## Proteins in extracellular vesicle-enriched preparations from saliva of normoglycemic human adults [1-330 of 660]

Extracellular vesicles were separated from pooled unstimulated whole saliva of healthy, normoglycemic adults by differential ultracentrifugation. These adults were the control group in a type 2 diabetes study. Salivary vesicles are released by gland, epithelial and immune cells, and they have been proposed as a source of disease biomarkers.

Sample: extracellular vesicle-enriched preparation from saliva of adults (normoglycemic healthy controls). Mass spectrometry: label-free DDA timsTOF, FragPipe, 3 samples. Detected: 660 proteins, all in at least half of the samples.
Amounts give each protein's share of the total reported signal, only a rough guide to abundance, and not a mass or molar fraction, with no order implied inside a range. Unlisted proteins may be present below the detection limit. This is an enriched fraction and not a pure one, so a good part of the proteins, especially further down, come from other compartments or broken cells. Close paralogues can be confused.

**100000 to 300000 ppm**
* MUC5B, Mucin-5B [Q9HC84] | known location: secreted

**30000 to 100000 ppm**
* IGHA1, Immunoglobulin heavy constant alpha 1 [P01876] | known location: secreted and cell membrane
* IGHA2, Immunoglobulin heavy constant alpha 2 [P01877] | known location: secreted and cell membrane
* IGKC, Immunoglobulin kappa constant [P01834] | known location: secreted and cell membrane

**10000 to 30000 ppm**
* ACTB, Actin, cytoplasmic 1 [P60709] | known location: cytoplasm and cytoskeleton
* ALB, Albumin [P02768] | known location: secreted
* AMY1A, Alpha-amylase 1 [P04745]
* BPIFB1, BPI fold-containing family B member 1 [Q8TDL5] | known location: secreted
* DMBT1, Scavenger receptor cysteine-rich domain-containing protein DMBT1 [Q9UGM3] | known location: secreted
* H2AC20, Histone H2A type 2-C [Q16777] | known location: nucleus and chromosome
* H2BC12, Histone H2B type 1-K [O60814] | known location: nucleus and chromosome
* H4C1, Histone H4 [P62805] | known location: nucleus and chromosome
* HBB, Hemoglobin subunit beta [P68871]
* IGHG1, Immunoglobulin heavy constant gamma 1 [P01857] | known location: secreted and cell membrane
* IGHG2, Immunoglobulin heavy constant gamma 2 [P01859] | known location: secreted and cell membrane
* IGHM, Immunoglobulin heavy constant mu [P01871] | known location: secreted and cell membrane
* IGLC3, Immunoglobulin lambda constant 3 [P0DOY3] | known location: secreted and cell membrane
* IGLL5, Immunoglobulin lambda-like polypeptide 5 [B9A064] | known location: secreted
* JCHAIN, Immunoglobulin J chain [P01591] | known location: secreted
* LTF, Lactotransferrin [P02788] | known location: secreted and cytoplasmic granule
* MPO, Myeloperoxidase [P05164] | known location: lysosome
* PIGR, Polymeric immunoglobulin receptor [P01833] | known location: cell membrane and secreted
* S100A9, Protein S100-A9 [P06702] | known location: secreted and cytoplasm

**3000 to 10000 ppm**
* A2M, Alpha-2-macroglobulin [P01023] | known location: secreted
* ANXA1, Annexin A1 [P04083] | known location: nucleus and cytoplasm
* APOA1, Apolipoprotein A-I [P02647] | known location: secreted
* ARF3, ADP-ribosylation factor 3 [P61204] | known location: Golgi and cytoplasm
* CA6, Carbonic anhydrase 6 [P23280] | known location: secreted
* CAPN1, Calpain-1 catalytic subunit [P07384] | known location: cytoplasm and cell membrane
* CD9, CD9 antigen [P21926] | known location: cell membrane and membrane
* CST1, Cystatin-SN [P01037] | known location: secreted
* CTSG, Cathepsin G [P08311] | known location: cell membrane and cytoplasmic granule
* DEFA1, Neutrophil defensin 1 [P59665] | known location: secreted
* DPP4, Dipeptidyl peptidase 4 [P27487] | known location: secreted and cell membrane
* FCGBP, IgGFc-binding protein [Q9Y6R7] | known location: secreted
* H3-7, Histone H3-7 [Q5TEC6] | known location: nucleus and chromosome
* HBA1, Hemoglobin subunit alpha [P69905]
* HP, Haptoglobin [P00738] | known location: secreted
* LGALS3BP, Galectin-3-binding protein [Q08380] | known location: secreted and extracellular space
* PIP, Prolactin-inducible protein [P12273] | known location: secreted
* PROM1, Prominin-1 [O43490] | known location: apical cell membrane and cell projection
* S100A8, Protein S100-A8 [P05109] | known location: secreted and cytoplasm
* SDCBP, Syntenin-1 [O00560] | known location: cell junction and focal adhesion
* UBB, Polyubiquitin-B [P0CG47] | known location: cytoplasm and nucleus
* ZG16B, Pancreatic adenocarcinoma up-regulated factor [Q96DA0] | known location: secreted and cytoplasm

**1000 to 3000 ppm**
* ACTC1, Actin, alpha cardiac muscle 1 [P68032] | known location: cytoplasm and cytoskeleton
* ANXA3, Annexin A3 [P12429]
* ANXA6, Annexin A6 [P08133] | known location: cytoplasm and melanosome
* APOB, Apolipoprotein B-100 [P04114] | known location: cytoplasm and secreted
* AQP5, Aquaporin-5 [P55064] | known location: apical cell membrane and cell membrane
* AZU1, Azurocidin [P20160] | known location: cytoplasmic granule membrane
* BPI, Bactericidal permeability-increasing protein [P17213] | known location: secreted and cytoplasmic granule membrane
* BPIFA2, BPI fold-containing family A member 2 [Q96DR5] | known location: secreted
* BPIFB2, BPI fold-containing family B member 2 [Q8N4F0] | known location: secreted
* C3, Complement C3 [P01024] | known location: secreted and cell surface
* CAMP, Cathelicidin antimicrobial peptide [P49913] | known location: secreted and vesicle
* CAT, Catalase [P04040] | known location: peroxisome
* CD59, CD59 glycoprotein [P13987] | known location: cell membrane and secreted
* CD5L, CD5 antigen-like [O43866] | known location: secreted and cytoplasm
* CD81, CD81 antigen [P60033] | known location: cell membrane and basolateral cell membrane
* CST4, Cystatin-S [P01036] | known location: secreted
* ELANE, Neutrophil elastase [P08246] | known location: cytoplasmic vesicle and phagosome
* FGB, Fibrinogen beta chain [P02675] | known location: secreted
* FGG, Fibrinogen gamma chain [P02679] | known location: secreted
* GAPDH, Glyceraldehyde-3-phosphate dehydrogenase [P04406] | known location: cytoplasm and cytosol
* GNAI2, Guanine nucleotide-binding protein G(i) subunit alpha-2 [P04899] | known location: cytoplasm and cytoskeleton
* GPRC5B, G-protein coupled receptor family C group 5 member B [Q9NZH0] | known location: cell membrane and cytoplasmic vesicle membrane
* H3C1, Histone H3.1 [P68431] | known location: nucleus and chromosome
* HBD, Hemoglobin subunit delta [P02042]
* IGHG4, Immunoglobulin heavy constant gamma 4 [P01861] | known location: secreted and cell membrane
* IGHV3-30, Immunoglobulin heavy variable 3-30 [P01768] | known location: secreted and cell membrane
* IGHV3-49, Immunoglobulin heavy variable 3-49 [A0A0A0MS15] | known location: secreted and cell membrane
* IGHV3-74, Immunoglobulin heavy variable 3-74 [A0A0B4J1X5] | known location: secreted and cell membrane
* IGHV3-9, Immunoglobulin heavy variable 3-9 [P01782] | known location: secreted and cell membrane
* IGKV2-28, Immunoglobulin kappa variable 2-28 [A0A075B6P5] | known location: secreted and cell membrane
* IGKV3-11, Immunoglobulin kappa variable 3-11 [P04433] | known location: secreted and cell membrane
* IGKV3-20, Immunoglobulin kappa variable 3-20 [P01619] | known location: secreted and cell membrane
* IGKV4-1, Immunoglobulin kappa variable 4-1 [P06312] | known location: secreted and cell membrane
* ITGB2, Integrin beta-2 [P05107] | known location: cell membrane and membrane raft
* KRT14, Keratin, type I cytoskeletal 14 [P02533] | known location: cytoplasm and nucleus
* KRT31, Keratin, type I cuticular Ha1 [Q15323]
* KRT4, Keratin, type II cytoskeletal 4 [P19013]
* KRT5, Keratin, type II cytoskeletal 5 [P13647] | known location: cytoplasm
* LYZ, Lysozyme C [P61626] | known location: secreted
* MSN, Moesin [P26038] | known location: cell membrane and cytoplasm
* MUC1, Mucin-1 [P15941] | known location: apical cell membrane and secreted
* MUC7, Mucin-7 [Q8TAX7] | known location: secreted
* MYH9, Myosin-9 [P35579] | known location: cytoplasm and cytoskeleton
* OLFM4, Olfactomedin-4 [Q6UX06] | known location: secreted and extracellular space
* PDCD6IP, Programmed cell death 6-interacting protein [Q8WUM4] | known location: cytoplasm and cytosol
* PKM, Pyruvate kinase PKM [P14618] | known location: cytoplasm and nucleus
* PRTN3, Myeloblastin [P24158] | known location: cytoplasmic granule and secreted
* SLPI, Antileukoproteinase [P03973] | known location: secreted
* TF, Serotransferrin [P02787] | known location: secreted
* TFF3, Trefoil factor 3 [Q07654] | known location: secreted and extracellular space
* TGM3, Protein-glutamine gamma-glutamyltransferase E [Q08188] | known location: cytoplasm

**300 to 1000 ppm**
* A2ML1, Alpha-2-macroglobulin-like protein 1 [A8K2U0] | known location: secreted
* ACTG1, Actin, cytoplasmic 2 [P63261] | known location: cytoplasm and cytoskeleton
* ACTN1, Alpha-actinin-1 [P12814] | known location: cytoplasm and cytoskeleton
* ACTR3, Actin-related protein 3 [P61158] | known location: cytoplasm and cytoskeleton
* ADGRG2, Adhesion G-protein coupled receptor G2 [Q8IZP9] | known location: apical cell membrane
* ALDOA, Fructose-bisphosphate aldolase A [P04075] | known location: cytoplasm and myofibril
* ANPEP, Aminopeptidase N [P15144] | known location: cell membrane
* ANXA11, Annexin A11 [P50995] | known location: cytoplasm and melanosome
* ANXA2, Annexin A2 [P07355] | known location: secreted and extracellular space
* ANXA5, Annexin A5 [P08758]
* ARPC1B, Actin-related protein 2/3 complex subunit 1B [O15143] | known location: cytoplasm and cytoskeleton
* ARPC3, Actin-related protein 2/3 complex subunit 3 [O15145] | known location: cytoplasm and cytoskeleton
* AZGP1, Zinc-alpha-2-glycoprotein [P25311] | known location: secreted
* B2M, Beta-2-microglobulin [P61769] | known location: secreted and cell surface
* BASP1, Brain acid soluble protein 1 [P80723] | known location: cell membrane and cell projection
* C4B, Complement C4-B [P0C0L5] | known location: secreted and synapse
* C4BPA, C4b-binding protein alpha chain [P04003] | known location: secreted
* CD14, Monocyte differentiation antigen CD14 [P08571] | known location: cell membrane and secreted
* CD177, CD177 antigen [Q8N6Q3] | known location: cell membrane and membrane raft
* CD55, Complement decay-accelerating factor [P08174] | known location: cell membrane and secreted
* CD63, CD63 antigen [P08962] | known location: cell membrane and lysosome
* CDC42, Cell division control protein 42 homolog [P60953] | known location: cell membrane and cytoplasm
* CEACAM1, Cell adhesion molecule CEACAM1 [P13688] | known location: cell membrane and lateral cell membrane
* CEACAM8, Cell adhesion molecule CEACAM8 [P31997] | known location: cell membrane and cell surface
* CFL1, Cofilin-1 [P23528] | known location: nucleus and cytoplasm
* CLIC1, Chloride intracellular channel protein 1 [O00299] | known location: nucleus and cytoplasm
* CLU, Clusterin [P10909] | known location: secreted and cytoplasm
* CORO1A, Coronin-1A [P31146] | known location: cytoplasm and cytoskeleton
* CP, Ceruloplasmin [P00450] | known location: secreted
* CRISP3, Cysteine-rich secretory protein 3 [P54108] | known location: secreted
* CRNN, Cornulin [Q9UBG3] | known location: cytoplasm
* CST3, Cystatin-C [P01034] | known location: secreted
* CST5, Cystatin-D [P28325] | known location: secreted
* CSTB, Cystatin-B [P04080] | known location: cytoplasm and nucleus
* CYBB, NADPH oxidase 2 [P04839] | known location: cell membrane
* DSG1, Desmoglein-1 [Q02413] | known location: cell membrane and cell junction
* DSG3, Desmoglein-3 [P32926] | known location: cell membrane and cell junction
* ECM1, Extracellular matrix protein 1 [Q16610] | known location: secreted and extracellular space
* EEF1A1, Elongation factor 1-alpha 1 [P68104] | known location: cytoplasm and nucleus
* ENO1, Alpha-enolase [P06733] | known location: cytoplasm and cell membrane
* EZR, Ezrin [P15311] | known location: apical cell membrane and cell projection
* FABP5, Fatty acid-binding protein 5 [Q01469] | known location: cytoplasm and nucleus
* FCN1, Ficolin-1 [O00602] | known location: secreted and cell membrane
* FGA, Fibrinogen alpha chain [P02671] | known location: secreted
* FOLR1, Folate receptor alpha [P15328] | known location: cell membrane and apical cell membrane
* G6PD, Glucose-6-phosphate 1-dehydrogenase [P11413] | known location: cytoplasm and cytosol
* GCA, Grancalcin [P28676] | known location: cytoplasm and cytoplasmic granule membrane
* GLIPR2, Golgi-associated plant pathogenesis-related protein 1 [Q9H4G4] | known location: Golgi
* GNAS, Guanine nucleotide-binding protein G(s) subunit alpha isoforms short [P63092] | known location: cell membrane
* GNB1, Guanine nucleotide-binding protein G(I)/G(S)/G(T) subunit beta-1 [P62873]
* GNB2, Guanine nucleotide-binding protein G(I)/G(S)/G(T) subunit beta-2 [P62879] | known location: cytoplasm and perinuclear region
* GPI, Glucose-6-phosphate isomerase [P06744] | known location: cytoplasm and secreted
* GPRC5C, G-protein coupled receptor family C group 5 member C [Q9NQ84] | known location: cell membrane and cytoplasmic vesicle membrane
* GSN, Gelsolin [P06396] | known location: cytoplasm and cytoskeleton
* GSTP1, Glutathione S-transferase P [P09211] | known location: cytoplasm and mitochondrion
* H1-4, Histone H1.4 [P10412] | known location: nucleus and chromosome
* H2AC4, Histone H2A type 1-B/E [P04908] | known location: nucleus and chromosome
* H2BC17, Histone H2B type 1-O [P23527] | known location: nucleus and chromosome
* HSPA1A, Heat shock 70 kDa protein 1A [P0DMV8] | known location: cytoplasm and nucleus
* HSPA8, Heat shock cognate 71 kDa protein [P11142] | known location: cytoplasm and melanosome
* IGHG3, Immunoglobulin heavy constant gamma 3 [P01860] | known location: secreted and cell membrane
* IGHV1-18, Immunoglobulin heavy variable 1-18 [A0A0C4DH31] | known location: secreted and cell membrane
* IGHV3-7, Immunoglobulin heavy variable 3-7 [P01780] | known location: secreted and cell membrane
* IGHV3-72, Immunoglobulin heavy variable 3-72 [A0A0B4J1Y9] | known location: secreted and cell membrane
* IGHV4-4, Immunoglobulin heavy variable 4-4 [A0A075B6R2] | known location: secreted and cell membrane
* IGHV5-51, Immunoglobulin heavy variable 5-51 [A0A0C4DH38] | known location: secreted and cell membrane
* IGKV1-5, Immunoglobulin kappa variable 1-5 [P01602] | known location: secreted and cell membrane
* IGKV2-24, Immunoglobulin kappa variable 2-24 [A0A0C4DH68] | known location: secreted and cell membrane
* IGKV2-30, Immunoglobulin kappa variable 2-30 [P06310] | known location: secreted and cell membrane
* IGKV3-7, Probable non-functional immunoglobulin kappa variable 3-7 [A0A075B6H7] | known location: secreted and cell membrane
* IGKV3D-15, Immunoglobulin kappa variable 3D-15 [A0A087WSY6] | known location: secreted and cell membrane
* IGLV2-11, Immunoglobulin lambda variable 2-11 [P01706] | known location: secreted and cell membrane
* IGLV3-10, Immunoglobulin lambda variable 3-10 [A0A075B6K4] | known location: secreted and cell membrane
* IGLV3-19, Immunoglobulin lambda variable 3-19 [P01714] | known location: secreted and cell membrane
* IGLV8-61, Immunoglobulin lambda variable 8-61 [A0A075B6I0] | known location: secreted and cell membrane
* ITGAM, Integrin alpha-M [P11215] | known location: cell membrane and membrane raft
* KLK1, Kallikrein-1 [P06870]
* KRT13, Keratin, type I cytoskeletal 13 [P13646]
* KRT16, Keratin, type I cytoskeletal 16 [P08779]
* KRT6B, Keratin, type II cytoskeletal 6B [P04259]
* LCN1, Lipocalin-1 [P31025] | known location: secreted
* LCN2, Neutrophil gelatinase-associated lipocalin [P80188] | known location: secreted and cytoplasmic granule lumen
* LCP1, Plastin-2 [P13796] | known location: cytoplasm and cytoskeleton
* LDHA, L-lactate dehydrogenase A chain [P00338] | known location: cytoplasm
* LEG1, Protein LEG1 homolog [Q6P5S2] | known location: secreted
* LGALS3, Galectin-3 [P17931] | known location: cytoplasm and nucleus
* LPO, Lactoperoxidase [P22079] | known location: secreted and cytoplasm
* MMP9, Matrix metalloproteinase-9 [P14780] | known location: secreted and extracellular space
* MYL12B, Myosin regulatory light chain 12B [O14950]
* MYL6, Myosin light polypeptide 6 [P60660]
* NHERF1, Na(+)/H(+) exchange regulatory cofactor NHE-RF1 [O14745] | known location: cytoplasm and apical cell membrane
* PFN1, Profilin-1 [P07737] | known location: cytoplasm and cytoskeleton
* PGD, 6-phosphogluconate dehydrogenase, decarboxylating [P52209] | known location: cytoplasm
* PGK1, Phosphoglycerate kinase 1 [P00558] | known location: cytoplasm and cytosol
* PLTP, Phospholipid transfer protein [P55058] | known location: secreted and nucleus
* PPIA, Peptidyl-prolyl cis-trans isomerase A [P62937] | known location: cytoplasm and secreted
* PRDX1, Peroxiredoxin-1 [Q06830] | known location: cytoplasm and melanosome
* PRDX2, Peroxiredoxin-2 [P32119] | known location: cytoplasm
* PRDX5, Peroxiredoxin-5, mitochondrial [P30044] | known location: mitochondrion and cytoplasm
* PRDX6, Peroxiredoxin-6 [P30041] | known location: cytoplasm and lysosome
* PSMA1, Proteasome subunit alpha type-1 [P25786] | known location: cytoplasm and nucleus
* PSMA6, Proteasome subunit alpha type-6 [P60900] | known location: cytoplasm and nucleus
* PSMA7, Proteasome subunit alpha type-7 [O14818] | known location: cytoplasm and nucleus
* PSMB1, Proteasome subunit beta type-1 [P20618] | known location: cytoplasm and nucleus
* PSMB4, Proteasome subunit beta type-4 [P28070] | known location: cytoplasm and nucleus
* PYGL, Glycogen phosphorylase, liver form [P06737] | known location: cytoplasm and cytosol
* RAC2, Ras-related C3 botulinum toxin substrate 2 [P15153] | known location: cytoplasm
* RETN, Resistin [Q9HD89] | known location: secreted
* RHOA, Transforming protein RhoA [P61586] | known location: cell membrane and cytoplasm
* S100A11, Protein S100-A11 [P31949] | known location: cytoplasm and nucleus
* SAA1, Serum amyloid A-1 protein [P0DJI8] | known location: secreted
* SERPINA1, Alpha-1-antitrypsin [P01009] | known location: secreted and endoplasmic reticulum
* SERPINB1, Leukocyte elastase inhibitor [P30740] | known location: secreted and cytoplasm
* SERPINB3, Serpin B3 [P29508] | known location: cytoplasm
* SERPINB5, Serpin B5 [P36952] | known location: secreted and extracellular space
* SFN, 14-3-3 protein sigma [P31947] | known location: cytoplasm and nucleus
* SLC37A2, Glucose-6-phosphate exchanger SLC37A2 [Q8TED4] | known location: endoplasmic reticulum
* STOM, Stomatin [P27105] | known location: cell membrane and cytoplasm
* TKT, Transketolase [P29401]
* TOLLIP, Toll-interacting protein [Q9H0E2] | known location: cytoplasm and endosome
* TSG101, Tumor susceptibility gene 101 protein [Q99816] | known location: cytoplasm and early endosome membrane
* TSPAN1, Tetraspanin-1 [O60635] | known location: cell membrane and lysosome
* TUBB, Tubulin beta chain [P07437] | known location: cytoplasm and cytoskeleton
* TXN, Thioredoxin [P10599] | known location: nucleus and cytoplasm
* UGP2, UTP--glucose-1-phosphate uridylyltransferase [Q16851] | known location: cytoplasm
* VAT1, Synaptic vesicle membrane protein VAT-1 homolog [Q99536] | known location: cytoplasm and mitochondrion
* VNN1, Pantetheinase [O95497] | known location: cell membrane
* VNN2, Pantetheine hydrolase VNN2 [O95498] | known location: cell membrane
* VTN, Vitronectin [P04004] | known location: secreted and extracellular space
* YWHAE, 14-3-3 protein epsilon [P62258] | known location: nucleus and cytoplasm
* YWHAZ, 14-3-3 protein zeta/delta [P63104] | known location: cytoplasm and melanosome

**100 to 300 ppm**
* ACTN4, Alpha-actinin-4 [O43707] | known location: nucleus and cytoplasm
* ACTR2, Actin-related protein 2 [P61160] | known location: cytoplasm and cytoskeleton
* ADA, Adenosine deaminase [P00813] | known location: cell membrane and cell junction
* ANXA4, Annexin A4 [P09525] | known location: zymogen granule membrane
* APOE, Apolipoprotein E [P02649] | known location: secreted and extracellular space
* ARHGDIA, Rho GDP-dissociation inhibitor 1 [P52565] | known location: cytoplasm
* ARHGDIB, Rho GDP-dissociation inhibitor 2 [P52566] | known location: cytoplasm and cytosol
* ARPC4, Actin-related protein 2/3 complex subunit 4 [P59998] | known location: cytoplasm and cytoskeleton
* C1QTNF3, Complement C1q tumor necrosis factor-related protein 3 [Q9BXJ4] | known location: secreted
* C9, Complement component C9 [P02748] | known location: secreted and target cell membrane
* CALM1, Calmodulin-1 [P0DP23] | known location: cytoplasm and cytoskeleton
* CALML5, Calmodulin-like protein 5 [Q9NZT1]
* CAP1, Adenylyl cyclase-associated protein 1 [Q01518] | known location: cell membrane
* CAPG, Macrophage-capping protein [P40121] | known location: nucleus and cytoplasm
* CAPZB, F-actin-capping protein subunit beta [P47756] | known location: cytoplasm and cytoskeleton
* CDSN, Corneodesmosin [Q15517] | known location: secreted
* CFB, Complement factor B [P00751] | known location: secreted and cell surface
* CLCA4, Calcium-activated chloride channel regulator 4 [Q14CN2] | known location: cell membrane and apical cell membrane
* CLTC, Clathrin heavy chain 1 [Q00610] | known location: cytoplasmic vesicle membrane and membrane
* CPNE3, Copine-3 [O75131] | known location: nucleus and cytoplasm
* CYBA, Cytochrome b-245 light chain [P13498] | known location: cell membrane
* DCD, Dermcidin [P81605] | known location: secreted and membrane
* DSP, Desmoplakin [P15924] | known location: cell junction and desmosome
* EEF2, Elongation factor 2 [P13639] | known location: cytoplasm and nucleus
* EHD1, EH domain-containing protein 1 [Q9H4M9] | known location: recycling endosome membrane and early endosome membrane
* FCGR3B, Low affinity immunoglobulin gamma Fc region receptor III-B [O75015] | known location: cell membrane and secreted
* FERMT3, Fermitin family homolog 3 [Q86UX7] | known location: cell projection and podosome
* FOLH1, Glutamate carboxypeptidase 2 [Q04609] | known location: cell membrane and cytoplasm
* FTH1, Ferritin heavy chain [P02794] | known location: cytoplasm and lysosome
* FTL, Ferritin light chain [P02792] | known location: cytoplasmic vesicle and autophagosome
* GANAB, Neutral alpha-glucosidase AB [Q14697] | known location: endoplasmic reticulum and Golgi
* GDI2, Rab GDP dissociation inhibitor beta [P50395] | known location: cytoplasm and membrane
* HK3, Hexokinase-3 [P52790]
* HRG, Histidine-rich glycoprotein [P04196] | known location: secreted
* HSP90AA1, Heat shock protein HSP 90-alpha [P07900] | known location: nucleus and cytoplasm
* HSPB1, Heat shock protein beta-1 [P04792] | known location: cytoplasm and nucleus
* ICAM3, Intercellular adhesion molecule 3 [P32942] | known location: membrane
* IGHV1-8, Immunoglobulin heavy variable 1-8 [P0DP01] | known location: secreted and cell membrane
* IGHV3-64D, Immunoglobulin heavy variable 3-64D [A0A0J9YX35] | known location: secreted and cell membrane
* IGHV4-28, Immunoglobulin heavy variable 4-28 [A0A0C4DH34] | known location: secreted and cell membrane
* IGHV6-1, Immunoglobulin heavy variable 6-1 [A0A0B4J1U7] | known location: secreted and cell membrane
* IGKV2D-29, Immunoglobulin kappa variable 2D-29 [A0A075B6S2] | known location: secreted and cell membrane
* IGKV3D-20, Immunoglobulin kappa variable 3D-20 [A0A0C4DH25] | known location: secreted and cell membrane
* IGLV1-47, Immunoglobulin lambda variable 1-47 [P01700] | known location: secreted and cell membrane
* IGLV10-54, Immunoglobulin lambda variable 10-54 [A0A075B6I4] | known location: secreted and cell membrane
* IGLV2-18, Immunoglobulin lambda variable 2-18 [A0A075B6J9] | known location: secreted and cell membrane
* IGLV3-9, Immunoglobulin lambda variable 3-9 [A0A075B6K5] | known location: secreted and cell membrane
* IQGAP1, Ras GTPase-activating-like protein IQGAP1 [P46940] | known location: cell membrane and nucleus
* ITIH2, Inter-alpha-trypsin inhibitor heavy chain H2 [P19823] | known location: secreted
* KRT17, Keratin, type I cytoskeletal 17 [Q04695] | known location: cytoplasm
* KRT85, Keratin, type II cuticular Hb5 [P78386]
* MACROH2A1, Core histone macro-H2A.1 [O75367] | known location: nucleus and chromosome
* MELTF, Melanotransferrin [P08582] | known location: cell membrane
* MGAM, Maltase-glucoamylase [O43451] | known location: apical cell membrane
* MNDA, Myeloid cell nuclear differentiation antigen [P41218] | known location: nucleus and cytoplasm
* MUC16, Mucin-16 [Q8WXI7] | known location: cell membrane and secreted
* MUC21, Mucin-21 [Q5SSG8] | known location: cell membrane
* MUC4, Mucin-4 [Q99102] | known location: cell membrane and secreted
* ORM1, Alpha-1-acid glycoprotein 1 [P02763] | known location: secreted
* P4HB, Protein disulfide-isomerase [P07237] | known location: endoplasmic reticulum and melanosome
* PDCD6, Programmed cell death protein 6 [O75340] | known location: endoplasmic reticulum and cytoplasmic vesicle
* PGAM1, Phosphoglycerate mutase 1 [P18669]
* PLG, Plasminogen [P00747] | known location: secreted
* PRH1, Salivary acidic proline-rich phosphoprotein 1/2 [P02810] | known location: secreted
* PRR27, Proline-rich protein 27 [Q6MZM9] | known location: secreted
* PSMA2, Proteasome subunit alpha type-2 [P25787] | known location: cytoplasm and nucleus
* PSMA3, Proteasome subunit alpha type-3 [P25788] | known location: cytoplasm and nucleus
* PSMA5, Proteasome subunit alpha type-5 [P28066] | known location: cytoplasm and nucleus
* PSMB2, Proteasome subunit beta type-2 [P49721] | known location: cytoplasm and nucleus
* PSMB3, Proteasome subunit beta type-3 [P49720] | known location: cytoplasm and nucleus
* PSMB9, Proteasome subunit beta type-9 [P28065] | known location: cytoplasm and nucleus
* PTPRC, Receptor-type tyrosine-protein phosphatase C [P08575] | known location: cell membrane and membrane raft
* PTPRJ, Receptor-type tyrosine-protein phosphatase eta [Q12913] | known location: cell membrane and cell projection
* QSOX1, Sulfhydryl oxidase 1 [O00391] | known location: Golgi and secreted
* RAB10, Ras-related protein Rab-10 [P61026] | known location: cytoplasmic vesicle membrane and Golgi
* RAB1B, Ras-related protein Rab-1B [Q9H0U4] | known location: cytoplasm and membrane
* RAB7A, Ras-related protein Rab-7a [P51149] | known location: cytoplasmic vesicle and phagosome membrane
* RAC1, Ras-related C3 botulinum toxin substrate 1 [P63000] | known location: cell membrane and melanosome
* RALB, Ras-related protein Ral-B [P11234] | known location: cell membrane and midbody
* RAN, GTP-binding nuclear protein Ran [P62826] | known location: nucleus and cytoplasm
* RAP1A, Ras-related protein Rap-1A [P62834] | known location: cell membrane and cytoplasm
* RHCG, Ammonium transporter Rh type C [Q9UBD6] | known location: cell membrane and apical cell membrane
* RHOG, Rho-related GTP-binding protein RhoG [P84095] | known location: cell membrane
* S100A12, Protein S100-A12 [P80511] | known location: secreted and cytoplasm
* S100A2, Protein S100-A2 [P29034]
* S100A6, Protein S100-A6 [P06703] | known location: nucleus and cytoplasm
* SERPINC1, Antithrombin-III [P01008] | known location: secreted and extracellular space
* SERPIND1, Heparin cofactor 2 [P05546]
* SLC1A5, Neutral amino acid transporter B(0) [Q15758] | known location: cell membrane and melanosome
* SLC26A9, Solute carrier family 26 member 9 [Q7LBE3] | known location: cell membrane and endomembrane system
* SLC2A3, Solute carrier family 2, facilitated glucose transporter member 3 [P11169] | known location: cell membrane and perikaryon
* SLC44A2, Choline transporter-like protein 2 [Q8IWA5] | known location: cell membrane and mitochondrion
* SPRR1A, Cornifin-A [P35321] | known location: cytoplasm
* SPRR3, Small proline-rich protein 3 [Q9UBC9] | known location: cytoplasm
* TACSTD2, Tumor-associated calcium signal transducer 2 [P09758] | known location: membrane
* TMBIM1, Protein lifeguard 3 [Q969X1] | known location: membrane and lysosome
* TMSB4X, Thymosin beta-4 [P62328] | known location: cytoplasm and cytoskeleton
* TPI1, Triosephosphate isomerase [P60174] | known location: cytoplasm
* TUBA4A, Tubulin alpha-4A chain [P68366] | known location: cytoplasm and cytoskeleton
* TUBB4B, Tubulin beta-4B chain [P68371] | known location: cytoplasm and cytoskeleton
* VCP, Transitional endoplasmic reticulum ATPase [P55072] | known location: cytoplasm and cytosol
* WDR1, WD repeat-containing protein 1 [O75083] | known location: cytoplasm and cytoskeleton
* YWHAB, 14-3-3 protein beta/alpha [P31946] | known location: cytoplasm and melanosome

The preparation is crude. Mucin-5B and secretory immunoglobulins dominate, and they probably co-sediment with the vesicles rather than belonging to them. Vesicle markers such as syntenin-1, CD9 and prominin-1 are present, and myeloperoxidase, cathepsin G and histones point to material from neutrophils.